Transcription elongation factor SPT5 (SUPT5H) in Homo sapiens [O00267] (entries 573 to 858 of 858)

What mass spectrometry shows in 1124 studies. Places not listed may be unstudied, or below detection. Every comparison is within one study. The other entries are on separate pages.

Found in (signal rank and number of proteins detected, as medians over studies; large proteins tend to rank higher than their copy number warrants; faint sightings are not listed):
* colon mucosa: #2200 of 4600 (2 studies, 2000 to 2400)
* lung tumor: #2200 of 4700 (5 studies, 1400 to 3400)
* HGEK-16 gingival keratinocytes: #1800 of 3100 (1 study)
* HGEK-16 gingival keratinocytes (Homo sapiens with Aggregatibacter aphrophilus): #1900 of 3300 (1 study)
* frontal lobe: #1800 of 3000 (1 study)
* subcutaneous adipose tissue: #2100 of 3900 (1 study)
* triple-negative breast cancer cells: #1600 of 2300 (1 study)
* head and neck squamous cell carcinoma tumor: #3200 of 9200 (1 study)
* keratinocytes: #2100 of 4100 (4 studies, 1400 to 2700)
* hCMEC/D3 cells: #2500 of 5500 (2 studies, 1900 to 3100)
* colorectal tumor: #2400 of 5100 (4 studies, 990 to 3600)
* C3A cells: #2000 of 3400 (1 study)
* WI-38 cells: #1700 of 2500 (1 study)
* dermal fibroblasts: #2600 of 5800 (6 studies, 1600 to 3400)
* CD4+ CAR-T cells: #2400 of 5100 (1 study)
* white matter: #2800 of 6900 (1 study)
* HMEC-1 cells: #2000 of 3300 (1 study)
* colon: #2300 of 4400 (5 studies, 1400 to 2800)
* kidney tubules: #2400 of 5000 (1 study)
* thyroid gland: #2200 of 4100 (2 studies, 2000 to 2500)
* colorectal adenoma: #2500 of 5200 (2 studies, 2200 to 2800)
* placental villi (Homo sapiens with Zika virus): #2000 of 3200 (1 study)
* bone marrow stromal stem cells: #2100 of 3700 (1 study)
* breast: #2800 of 6600 (2 studies, 1600 to 4100)
* prefrontal cortex: #3200 of 8500 (1 study)
* thoracic aorta: #2900 of 6800 (1 study)
* liver metastasis: #2900 of 7000 (1 study)
* skull: #2300 of 4200 (2 studies, 1400 to 3200)
* oral squamous cell carcinoma: #2400 of 4600 (1 study)
* dermal lymphatic endothelial cells: #2400 of 4600 (1 study)
* IMR-90 cells: #3000 of 7500 (1 study)
* placental villi: #2000 of 3200 (1 study)
* JSQ-3 cells: #2000 of 3300 (1 study)
* pancreatic ductal adenocarcinoma xenograft (Homo sapiens with Mus musculus): #1900 of 2800 (1 study)
* jejunal enterocytes: #2800 of 6200 (1 study)
* dentate gyrus: #2500 of 4900 (1 study)
* bronchial epithelial cells (Homo sapiens with Severe acute respiratory syndrome-related coronavirus): #2600 of 5400 (1 study)
* stem cell-derived cardiomyocyte aggregates: #2300 of 4000 (1 study)
* CHLA-266 cells: #1900 of 2700 (1 study)
* choroid plexus organoids: #2900 of 6300 (1 study)
* bronchial epithelial cells (Homo sapiens with Severe acute respiratory syndrome coronavirus 2): #2600 of 5400 (1 study)
* stem cell-derived islets: #2500 of 4700 (1 study)
* brain organoids (Homo sapiens with Oropouche virus): #2600 of 5200 (1 study)
* mature monocyte-derived dendritic cells (Homo sapiens with human herpesvirus 2): #2300 of 3800 (1 study)
* HFF-1 cells (Homo sapiens with Monkeypox virus): #2000 of 3000 (1 study)
* monocyte-derived mature dendritic cells (Homo sapiens with Human alphaherpesvirus 2): #2300 of 3900 (1 study)
* lung microvascular endothelial cells: #2500 of 4600 (1 study)
* mature monocyte-derived dendritic cells: #2300 of 3800 (1 study)
* pancreatic tumor epithelium: #2100 of 3200 (1 study)
* soleus muscle: #2800 of 5800 (1 study)
* LX-2 cells: #3200 of 7300 (2 studies, 3100 to 3200)
* monocyte-derived mature dendritic cells: #2300 of 3900 (1 study)
* iPSC-derived macrophages: #3200 of 7200 (2 studies, 2700 to 3600)
* neutrophils: #2100 of 3200 (3 studies, 1400 to 2600)
* mature monocyte-derived dendritic cells (Homo sapiens with human herpesvirus 1): #2300 of 3800 (1 study)
* LGG275 astrocytoma cells: #2700 of 5300 (1 study)
* jejunal enteroids: #3100 of 6700 (1 study)
* OKF6/TERT1 cells: #2400 of 4100 (1 study)
* SCC61 cells: #2200 of 3300 (1 study)
* aortic endothelial cells: #3000 of 6100 (2 studies, 2200 to 3800)
* CuFi-5 cells: #2300 of 3700 (1 study)
* glioblastoma primary cells: #2200 of 3200 (1 study)
* prostate cancer organoids: #3200 of 7100 (1 study)
* monocyte-derived mature dendritic cells (Homo sapiens with Human alphaherpesvirus 1): #2400 of 3900 (1 study)
* 2-cell embryo: #3000 of 6100 (1 study)
* BT40 cells: #2600 of 4600 (1 study)
* right atrium: #2800 of 5200 (2 studies, 2300 to 3300)
* bronchial epithelial cells: #2600 of 4600 (2 studies, 2400 to 2900)
* coronary artery endothelial cells: #2700 of 4800 (2 studies, 2300 to 3100)
* iPSC-derived astrocytes: #3200 of 6800 (4 studies, 2400 to 4200)
* kidney: #2900 of 5400 (2 studies)
* anterior lens capsule: #2900 of 5500 (1 study)
* nasal epithelium ALI culture: #2600 of 4300 (1 study)
* stratum corneum: #2400 of 3500 (1 study)
* nasal epithelium ALI culture (Homo sapiens with Severe acute respiratory syndrome coronavirus 2): #2600 of 4300 (1 study)
* liver: #2800 of 4800 (10 studies, middle half 2500 to 3100)
* brain endothelial cells: #3800 of 8500 (1 study)
* skin organoid epidermis: #3400 of 7100 (1 study)
* pelvis: #3000 of 5400 (1 study)
* SK-HEP-1 cells: #2500 of 3600 (1 study)
* kidney cortex: #3200 of 6200 (1 study)
* iPSC-derived midbrain dopaminergic neurons: #3400 of 6800 (2 studies, 2700 to 4100)
* high-grade glioma: #2800 of 4600 (1 study)
* articular chondrocytes: #3600 of 7200 (1 study)
* cardiac endothelial cells: #3900 of 8400 (1 study)
* lung endothelial cells: #3900 of 8500 (1 study)
* synovial fibroblasts: #3300 of 6000 (1 study)
* kidney endothelial cells: #4000 of 8500 (1 study)
* left ventricle: #3500 of 6200 (3 studies, 2400 to 4200)
* endometrium: #2800 of 4000 (1 study)
* adrenal gland: #3700 of 6900 (2 studies, 3000 to 4400)
* bile duct: #3000 of 4600 (1 study)
* liver endothelial cells: #4100 of 8400 (1 study)
* primary hepatocytes: #3300 of 5400 (2 studies, 3200 to 3400)
* brain: #3200 of 5100 (3 studies, 3100 to 3400)
* cholangiocytes: #3900 of 7500 (1 study)
* jejunal mucosa: #3700 of 6400 (1 study)
* intestinal organoid monolayers (Homo sapiens with microbial community): #3700 of 6300 (1 study)
* blood outgrowth endothelial cells: #4300 of 8300 (1 study)
* vertebra: #3600 of 5700 (1 study)
* bone marrow mesenchymal stromal cells: #3700 of 5800 (1 study)
* intestinal epithelial cell monolayers: #3600 of 5500 (1 study)
* pelvis bone marrow: #3700 of 5500 (1 study)
* hippocampal graft (Homo sapiens with Mus musculus): #4400 of 7600 (1 study)
* myocardium: #4000 of 6000 (1 study)

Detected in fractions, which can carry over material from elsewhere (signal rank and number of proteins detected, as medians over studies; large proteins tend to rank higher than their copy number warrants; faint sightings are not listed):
* Huh7 cells, cytoplasm: #100 of 5700 (1 study)
* kidney tubulointerstitium, extracellular matrix-enriched fraction: #71 of 1500 (1 study)
* Huh7 cells, nucleus: #210 of 4200 (1 study)
* HL-60 cells, nucleus: #120 of 1300 (1 study)
* HEK293 cells, chromatin: #240 of 4500 (1 study)
* RPE1 cells, chromatin: #310 of 4600 (1 study)
* HEK293 cells, cytosol: #290 of 3500 (1 study)
* H1299 cells, nuclear inclusions: #290 of 3300 (1 study)
* fibroblasts, nucleus: #430 of 6600 (1 study)
* fibroblasts, nucleus (Homo sapiens with Murine respirovirus): #450 of 6600 (1 study)
* HAP1 cells, nucleus: #280 of 2400 (1 study)
* HEK293T cells, gel filtration complex fractions: #260 of 1500 (1 study)
* MDA-MB-231 cells, sheddome supernatant: #300 of 2100 (1 study)
* K562 cells, NP-40-soluble fraction: #490 of 5400 (1 study)
* U2OS cells, microtubule-enriched residue: #410 of 2800 (1 study)
* U2OS cells, chromatin: #480 of 3600 (2 studies, 280 to 680)
* PANC-1 cells, culture medium: #430 of 2800 (1 study)
* Jurkat cells, nucleus: #360 of 1900 (1 study)
* HEK293F cells, nucleus: #620 of 5100 (1 study)
* MOLM-13 cells, mitochondria: #420 of 2100 (1 study)
* LS1034 cells, culture medium: #740 of 5700 (1 study)
* PANC-1 cells, extracellular vesicles: #500 of 2500 (1 study)
* HEK293T cells, FUS droplets: #510 of 2400 (1 study)
* HEK293 cells, soluble fraction: #720 of 4300 (1 study)
* RPE1 cells, DNA-protein cross-links: #540 of 2200 (1 study)
* BEAS-2B cells, nucleus: #700 of 3600 (1 study)
* HBEC34-KT cells, culture medium: #830 of 5000 (1 study)
* fibroblasts, cytosol (Homo sapiens with Murine respirovirus): #900 of 5900 (1 study)
* HEK293 cells, Sarkosyl-soluble fraction: #680 of 3300 (1 study)
* KBM-7 cells, chromatin: #680 of 3200 (1 study)
* colorectal cancer cell lines, culture medium: #780 of 4100 (1 study)
* fibroblasts, cytosol: #960 of 6100 (1 study)
* BLaER1 cells, chromatin: #880 of 4800 (1 study)
* naive pluripotent stem cells, chromatin: #980 of 5600 (1 study)
* ARH-77 cells, cell surface: #660 of 2500 (1 study)
* pancreatic cancer cell lines, culture medium: #880 of 4100 (1 study)
* AMO-1 cells, cell surface: #760 of 3000 (2 studies, 740 to 780)
* cancer-associated fibroblasts, culture medium: #890 of 4100 (1 study)
* SU-DHL-5 cells, chromatin: #820 of 3400 (1 study)
* U2OS cells, nucleus: #780 of 3100 (1 study)
* HCT116 cells, cytoplasm: #810 of 3200 (1 study)
* rhabdomyosarcoma cells, membranes: #980 of 4500 (1 study)
* MM.1S cells, cell surface: #810 of 2900 (1 study)
* foreskin fibroblasts, nucleus: #1000 of 4500 (1 study)
* kidney organoids, extracellular matrix: #910 of 3500 (1 study)
* lung cancer cell lines, culture medium: #980 of 4100 (1 study)
* HEK293 cells, nucleoplasm: #930 of 3700 (2 studies, 920 to 940)
* kidney organoids, cellular fraction: #1200 of 4100 (1 study)
* SW480 cells, culture medium: #1300 of 5100 (1 study)
* Jurkat cells, extracellular vesicles: #1300 of 4600 (1 study)
* HEK293T cells, microsomes: #1700 of 6400 (1 study)

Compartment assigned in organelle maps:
* nucleus: NCI-H1568 cells, NCI-H2009 cells, U2OS cells, HEK293 cells, SGBS preadipocytes, iNeurons
* cytosol (UniProt gives nucleus): U2OS cells, SGBS adipocytes, CFBE41o- cells, A549 cells
* nucleosol: HCC827 cells, MCF7 cells, NCI-H322 cells

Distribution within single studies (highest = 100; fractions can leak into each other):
* HCC1599 cells 100, MDA-MB-468 cells 58, MDA-MB-453 cells 44, MDA-MB-231 cells 43, down to HCC2157 cells 38
* UT-7 cells 100, THP-1 cells 75, SET-2 cells 71, RS4;11 cells 61, down to MM1 cells 32
* SU.86.86 cells 100, KYSE-270 cells 29, COR-L24 cells 23, TT cells 23
* induced pluripotent stem cells 100, iPSC-derived endothelial cells 40, HUVEC 32
* fractions of trophectoderm stem cells: whole 100
* stromal vascular fraction 100, white adipose tissue 49, adipocytes 26
* BLM cells 100, SK-MEL-147 cells 94, SK-MEL-2 cells 92, K562 cells 75, down to NCI-H1975 cells 31
* PANC-1 cells 100, SW1990 cells 36, HPAC cells 25, Panc 10.05 cells 24, down to AsPC-1 cells 21
* NCI-H23 cells culture medium 100, NCI-H1437 cells culture medium 36, NCI-H1975 cells culture medium 33
* PANC-1 cells 100, PANC-1 and stellate cell co-culture 76
* NIH:OVCAR-3 cells 100, OVSAHO cells 41, KURAMOCHI cells 24, CaOV3 cells 23, down to SK-OV-3 cells 13
* fractions of HEK293T cells: whole 100, microsomes 60, REEP5-positive ER membrane vesicles 54
* fractions of HEK293T cells: whole 100, microsomes 55, SEC61b-positive ER membrane vesicles 55
* fractions of MDA-MB-231 cells: small extracellular vesicles 100, large extracellular vesicles 44, blebbisomes 29, motile vesicles 22

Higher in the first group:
* BT-549 triple-negative breast cancer cells vs non-tumorigenic MCF-10A cells [human BT-549 breast cancer cells vs human MCF-10A breast epithelial cells]: 2.6x (n=9)
* doxycycline-induced EWSR1-ERG knockdown vs untreated [human CHLA-25 Ewing sarcoma cells with doxycycline-inducible EWSR1-ERG shRNA]: 1.9x (n=3)
* doxycycline-induced EWSR1-FLI1 knockdown vs untreated [human EW-22 Ewing sarcoma cells with doxycycline-inducible EWSR1-FLI1 shRNA]: 1.6x (n=3)
* neoplastic parenchyma vs histologically healthy acinar parenchyma [microdissected parenchymal regions of pancreas from pancreatic ductal adenocarcinoma patients]: 2.1x (n=9)
* invasive carcinoma vs FOXJ1-negative epithelium [laser-microdissected epithelial cells from human fallopian tube lesions and high-grade serous carcinoma]: 1.8x (n=6)
* heat shock vs control [crude chromatin fraction of human HEK293 cells]: 1.9x (n=3)
* heat shock followed by recovery vs control [crude chromatin fraction of human HEK293 cells]: 1.6x (n=3)
* AAV5 triple transfection (72 h) vs mock transfection [human FreeStyle 293-F (HEK293) suspension cells]: 1.5x (n=3)
* hypoxia (1% O2, 1 week) vs normoxia (21% O2) [human HEK293 wild-type cells]: 2.3x (n=3)
* HCMV infection (48 h) vs mock, in wild-type cells [human HFF-1 foreskin fibroblasts]: 1.5x (n=4)
* HCMV infection (72 h) vs mock, in wild-type cells [human HFF-1 foreskin fibroblasts]: 1.7x (n=4)
* HCMV infection (48 h) vs mock, in ZAP knockout cells [human HFF-1 foreskin fibroblasts]: 1.6x (n=4)
* HCMV infection (72 h) vs mock, in ZAP knockout cells [human HFF-1 foreskin fibroblasts]: 1.9x (n=4)
* LYN knockout vs wild type [secreted proteins in serum-free conditioned medium of human HS-5 bone marrow stromal cells]: quantified only in LYN KO (n=3)
* JC polyomavirus infection (day 21) vs mock infection [small extracellular vesicles from the supernatant of human iPSC-derived astrocytes]: quantified only in JCPyV D21 (n=4)
* JC polyomavirus infection (day 28) vs mock infection [small extracellular vesicles from the supernatant of human iPSC-derived astrocytes]: quantified only in JCPyV D28 (n=4)
* hepatocellular carcinoma tumor vs adjacent non-tumor tissue [liver tissue from patients with hepatocellular carcinoma]: 3.8x (n=124)
* Melbourne Medium vs conventional DMEM, both in 2D culture [human MDA-MB-231 breast cancer cells]: 1.5x (n=4)
* MDA-MB-231 triple-negative breast cancer cells vs non-tumorigenic MCF-10A cells [human MDA-MB-231 breast cancer cells vs human MCF-10A breast epithelial cells]: 1.5x (n=9)
* 100 nM crenolanib vs DMSO control [extracellular vesicles secreted by human MOLM-14 acute myeloid leukemia cells]: 1.3x (n=3)
* M1 polarization (LPS + IFN-gamma) vs M2 polarization (IL-4 + IL-13) [in vitro polarized macrophages derived from blood monocytes of healthy donors]: 1.5x (n=3)
* 5 uM brequinar (7 days) vs DMSO [human PaTu-8902 pancreatic cancer cells]: 1.5x (n=3)
* 5 uM brequinar (24 h) vs DMSO [human PaTu-8988T pancreatic cancer cells]: 1.3x (n=3)
* MZ1-resistant vs parental [human SUM159 breast cancer cells]: 1.7x (n=4)
* oxaliplatin vs untreated, both with OGT knockdown [human SW620 colorectal cancer cells]: 2.1x (n=3)
* TNF plus cycloheximide (24 h) vs before treatment [culture supernatant of human THP-1 cells]: 2.1x (n=4)
* temozolomide for 6 days vs untreated [human U251 glioblastoma cells under continuous temozolomide treatment]: 1.7x (n=5)
* TNF plus Smac mimetic plus IDN-6556 (7 h) vs untreated [culture supernatant of human U937 cells]: 2x (n=4)
* IDN-6556 added to TNF plus Smac mimetic (7 h) [culture supernatant of human U937 cells]: 2x (n=4)

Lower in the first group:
* vemurafenib (24 h) vs untreated [human A375 melanoma cells]: 1.5x (n=3)
* cortical organoids (IDMA medium) vs undifferentiated iPSCs [10-week cortical organoids differentiated from human induced pluripotent stem cells vs human induced pluripotent stem cells (UCLiOO017-A-1 line)]: 1.6x (n=3)
* cortical organoids (BrainPhys medium) vs undifferentiated iPSCs [10-week cortical organoids differentiated from human induced pluripotent stem cells vs human induced pluripotent stem cells (UCLiOO017-A-1 line)]: 1.8x (n=3)
* leader vs follower subpopulation [conditioned medium of human H1299 leader subpopulation cells vs conditioned medium of human H1299 follower subpopulation cells]: 2.4x (n=4)
* day 12 of hepatogenic differentiation vs day 0 undifferentiated [human induced pluripotent stem cells undergoing hepatogenic differentiation]: 2.5x (n=4)
* day 12 of HC3X differentiation vs day 0 undifferentiated [human induced pluripotent stem cells undergoing hepatogenic differentiation]: 2.6x (n=4)
* day 20 of HC3X differentiation vs day 0 undifferentiated [human induced pluripotent stem cells undergoing hepatogenic differentiation]: 2.3x (n=4)
* HNF4A SUMO consensus motif mutant (K365R, D367A) vs wild type, at day 9 [hepatic progenitor cells (day 9 of differentiation) derived from human embryonic stem cells]: 2x (n=4)
* ionizing radiation-induced senescence vs proliferating cells [human hTERT RPE-1 retinal pigment epithelial cells]: 1.9x (n=4)
* day 7 vs day 0 of differentiation [human imBMEP-A immortalized bone marrow erythroid progenitor cells]: 1.7x (n=8)
* induced hepatocytes vs iPSCs, both control [induced hepatocytes differentiated from human iPSCs in culture vs human induced pluripotent stem cells]: 1.8x (n=5)
* Ngn2-induced neurons (18 days) vs hiPSCs [human hiPSC-derived Ngn2-induced neurons vs human hiPSCs]: 2.1x (n=2)
* 9 days of differentiation vs undifferentiated iPSCs [human iPSC-derived NGN2-induced glial-free excitatory neurons (igNeurons) differentiated from iPSCs]: 3.3x (n=3)
* day 40 neurons vs undifferentiated iPSCs [human iPSC-derived NGN2-induced glial-free excitatory neurons (igNeurons) differentiated from iPSCs]: 9.2x (n=3)
* day 7 of neuronal induction vs undifferentiated iPSCs [human iPSC-derived cells carrying doxycycline-inducible NGN2, cultured feeder-free]: 1.8x (n=3)
* day 14 of neuronal induction vs undifferentiated iPSCs [human iPSC-derived cells carrying doxycycline-inducible NGN2, cultured feeder-free]: 1.9x (n=3)
* day 60 vs day 5 of maturation, wild type [human iPSC-derived cardiomyocytes]: 4.3x (n=3)
* day 60 vs day 5 of maturation, cTnC D65A mutant [human iPSC-derived cardiomyocytes]: 4.2x (n=3)
* iPSC-derived endothelial cells (day 21) vs undifferentiated iPSCs [human iPSC-derived endothelial cells vs human induced pluripotent stem cells]: 2.3x (n=3)
* day 17 of differentiation vs day 0 [human induced pluripotent stem cells differentiated into keratinocytes in culture]: 1.6x (n=5)
* day 7 of neuronal differentiation vs undifferentiated iPSCs [human KOLF2.1J iPSCs differentiated into neurons in culture]: 1.5x (n=5)
* day 10 of neuronal differentiation vs undifferentiated iPSCs [human KOLF2.1J iPSCs differentiated into neurons in culture]: 2.2x (n=5)
* day 14 of neuronal differentiation vs undifferentiated iPSCs [human KOLF2.1J iPSCs differentiated into neurons in culture]: 2.9x (n=5)
* day 21 of neuronal differentiation vs undifferentiated iPSCs [human KOLF2.1J iPSCs differentiated into neurons in culture]: 3.6x (n=5)
* day 28 of neuronal differentiation vs undifferentiated iPSCs [human KOLF2.1J iPSCs differentiated into neurons in culture]: 2.8x (n=5)
* day 11 of differentiation vs day 0 iPSCs [human Ff-I01 iPSCs differentiated into hepatocyte-like cells in 2D culture]: 1.3x (n=3)
* day 13 of differentiation vs day 0 iPSCs [human Ff-I01 iPSCs differentiated into hepatocyte-like cells in 2D culture]: 1.5x (n=3)
* day 17 of differentiation vs day 0 iPSCs [human Ff-I01 iPSCs differentiated into hepatocyte-like cells in 2D culture]: 2x (n=2)
* day 21 of differentiation vs day 0 iPSCs [human Ff-I01 iPSCs differentiated into hepatocyte-like cells in 2D culture]: 2x (n=3)
* MYLIP knockdown vs non-targeting control [lysosomes isolated by Lyso-IP from human K562 CRISPRi cells (total lysosomal extract)]: 1.4x (n=3)
* ATP6V1E1 knockdown vs non-targeting control [lysosomes isolated by Lyso-IP from human K562 CRISPRi cells (total lysosomal extract)]: 2.3x (n=3)
* palbociclib (7 days) vs DMSO, in serum-containing medium [human MDA-MB-231 breast cancer cells]: 1.7x (n=2)
* palbociclib (7 days) vs DMSO, serum-free medium for the last 24 h [human MDA-MB-231 breast cancer cells]: 1.5x (n=3)
* radioresistant vs parental (radiosensitive) [human MDA-MB-231 triple-negative breast cancer cells]: 1.6x (n=3)
* PC3 prostate cancer cells vs benign RWPE-1 cells, both in MEM [human PC3 prostate cancer cells vs human RWPE-1 benign prostate epithelial cells]: 1.6x (n=3)
* day 8 vs day 0 of neuronal induction, 2D culture [human ReNcell neural stem cells differentiated into neurons]: 1.5x (n=2)
* day 18 vs day 0 of neuronal induction, 2D culture [human ReNcell neural stem cells differentiated into neurons]: 1.6x (n=2)
* 6 h recovery vs no recovery after 1.75 mM formaldehyde, wild type [DNA-cross-linked proteins purified (PxP) from human RPE1 cells]: 2.4x (n=3)
* 6 h recovery vs no recovery after 1.75 mM formaldehyde, CSB knockout [DNA-cross-linked proteins purified (PxP) from human RPE1 cells]: 2.8x (n=3)
* retinoic acid then retinoic acid plus TPA in 10% FBS for 6 days vs undifferentiated [human SH-SY5Y neuroblastoma cells]: 1.5x (n=3)
* differentiation for 10 days vs undifferentiated, wild type [human SH-SY5Y neuroblastoma cells]: 1.7x (n=3)
* SW620 vs SW480 cells [human SW620 colorectal adenocarcinoma cells vs human SW480 colorectal adenocarcinoma cells]: 1.4x (n=3)
* fibroid vs myometrium [uterine fibroid tissue from women undergoing surgery vs uterine myometrium tissue from women undergoing surgery for uterine fibroids]: 1.4x (n=39)
* aging vs control [human WI-38 fibroblast cells]: 1.9x

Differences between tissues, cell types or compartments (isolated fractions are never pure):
* embryonal carcinoma cells vs foreskin fibroblasts [Homo sapiens]: quantified only in EC cells (n=3)
* primary adipocytes vs stromal vascular fraction [Homo sapiens]: 3.8x lower (n=7)
* blood outgrowth endothelial cells vs umbilical vein endothelial cells, both untreated [Homo sapiens]: 1.6x lower (n=3)
* cancer-associated fibroblasts vs cancer cell lines [Homo sapiens]: 1.6x lower (n=3)
* nucleus vs cytosol, resting cells [Homo sapiens CD4+ T cells]: 3.3x higher (n=3)
* nucleus vs cytoplasm in mock-infected cells [Homo sapiens cultured cells]: 2.7x higher (n=4)
* exomeres vs extracellular vesicle pellet, 2D culture [conditioned medium of human DiFi colorectal cancer cells]: 8.5x lower (n=3)
* supermeres vs extracellular vesicle pellet, 2D culture [conditioned medium of human DiFi colorectal cancer cells]: quantified only in EV pellet 2D (n=3)
* embryonic stem cells vs foreskin fibroblasts [Homo sapiens]: quantified only in hESCs (n=3)
* fibroblasts vs embryonic stem cells [Homo sapiens]: 1.5x lower (n=3)
* fibroblasts vs iPSCs [Homo sapiens]: 1.6x lower (n=3)
* foreskin fibroblasts vs H9 embryonic stem cells [Homo sapiens]: 1.4x lower (n=3)
* foreskin fibroblasts vs HS980 embryonic stem cells [Homo sapiens]: 1.4x lower (n=3)
* nuclear vs cytoplasmic fraction, mock-infected [Homo sapiens foreskin fibroblasts]: 5.2x higher (n=3)
* nuclear fraction vs cytoplasmic fraction [Homo sapiens HEK293F cells]: 6.8x higher (n=4)
* microsomes vs cell lysate [human HEK293T cells expressing cleavable epitope-tagged REEP5]: 1.8x lower (n=3)
* microsomes vs cell lysate [human HEK293T cells expressing cleavable epitope-tagged SEC61b]: 1.9x lower (n=3)
* HUVECs vs iPSCs [Homo sapiens]: 3.1x lower (n=3)
* KURAMOCHI vs OVSAHO cells [Homo sapiens]: 1.7x lower (n=6)
* KURAMOCHI vs NIHOVCAR3 cells [Homo sapiens]: 4.2x lower (n=6)
* CD44-negative GLAST-negative oligodendrocyte-like cells vs CD44-positive GLAST-positive astrocyte-like cells [sorted cells of the IDH1-mutant astrocytoma-derived line LGG275 after growth factor withdrawal]: 1.6x higher (n=3)
* MoVes vs small EVs [extracellular vesicles from human MDA-MB-231 breast cancer cells]: 4.4x lower (n=3)
* subacromial bursa vs supraspinatus tendon [Homo sapiens]: 1.4x higher (n=7)
* whole adipose tissue vs stromal vascular fraction [Homo sapiens]: 1.9x lower (n=7)

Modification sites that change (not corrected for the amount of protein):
* S36 phosphorylation (O00267): vvDD-IL2 vaccinia virus infection vs mock [human PANC-1 pancreatic carcinoma cells]: 1.4x lower (n=4)
* S666 phosphorylation (O00267): cisplatin for 24 h vs untreated, V5-CT45 cells [human OVCAR5 ovarian cancer cells]: 2.7x lower (n=4)
* S666 phosphorylation (O00267): okadaic acid vs untreated [human retinal pigment epithelial cells]: 1.6x higher (n=3)
* S666 phosphorylation (O00267): DYRK1B-SFB overexpression (doxycycline, 36 h) vs DYRK1B control line [human RPE1 epithelial cells]: 1.3x lower (n=2)
* S666 phosphorylation (O00267): 2 µM rosiglitazone vs solvent control [differentiated human SGBS adipocytes at day 12]: 1.9x higher (n=4)
* S671 phosphorylation (O00267): differentiated adipocytes (solvent) vs preadipocytes [differentiated human SGBS adipocytes at day 12 vs human SGBS preadipocytes]: quantified only in preadipocytes (n=4)
* S686 phosphorylation (O00267): vvDD-IL2 vaccinia virus infection vs mock [human PANC-1 pancreatic carcinoma cells]: 1.9x lower (n=4)
* S797 phosphorylation (O00267): additional 10% serum (10 min) vs untreated [human SU-DHL-4 cells]: 42x lower (n=4)
* S804 phosphorylation (O00267): ARS-1620 (24 h) vs DMSO [human MIA PaCa-2 pancreatic cancer cells grown in 3D ultra-low adherence culture]: 3.9x higher (n=3)
* S818 phosphorylation (O00267): 10% serum (10 min) vs untreated [human DLD-1 cells]: 7.2x lower (n=4)
* T1034 phosphorylation (O00267): 10% serum (10 min) vs untreated [human cardiac myocytes (HCM) in culture]: 2.3x lower (n=4)
* T1034 phosphorylation (O00267): SCF (30 min) vs untreated [human skin-derived mast cells cultured from skin]: 1.6x lower (n=3)
* T1034 phosphorylation (O00267): SCF (30 min) vs untreated [human skin-derived mast cells cultured from foreskin tissue]: 1.6x lower (n=3)
* T806 phosphorylation (O00267): LB-100 (4 µM, 12 h) vs untreated [human SW-480 colorectal adenocarcinoma cells]: 2.2x higher (n=4)
* Y802 phosphorylation (O00267): 10% serum (10 min) vs untreated [human cardiac myocytes (HCM) in culture]: 4.6x higher (n=4)
* Y802 phosphorylation (O00267): 10% serum (10 min) vs untreated [human ML-1 cells]: 2.4x lower (n=4)